PE 22:0_18:2

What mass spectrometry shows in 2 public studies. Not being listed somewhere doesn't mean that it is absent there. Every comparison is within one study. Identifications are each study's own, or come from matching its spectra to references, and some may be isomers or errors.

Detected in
* ear skin (Mus musculus) [2 studies]
* aerial parts (Arabidopsis thaliana) [1 study]
* shoot (Arabidopsis thaliana) [1 study]
* aerial parts (Oryza sativa) [1 study]
* aerial parts (Solanum melongena) [1 study]